**Bos taurus MRE11 – Double-strand break repair protein**

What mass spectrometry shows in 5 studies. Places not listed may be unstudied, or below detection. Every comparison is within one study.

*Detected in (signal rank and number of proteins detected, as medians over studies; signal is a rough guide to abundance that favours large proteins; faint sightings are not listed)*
- 8-12 cell embryo — rank 550 of 1600 (1 study)
- testis — rank 1300 of 4400 (1 study)
- 4-6 cell embryo — rank 860 of 1600 (1 study)
- blastocyst — rank 950 of 2000 (1 study)
- MDBK cells — rank 1300 of 3100 (1 study)
- MDBK cells (Bos taurus with Caprine alphaherpesvirus 1) — rank 1400 of 3100 (1 study)
- arcuate nucleus — rank 2100 of 4300 (1 study)
- myoblasts — rank 3300 of 4800 (1 study)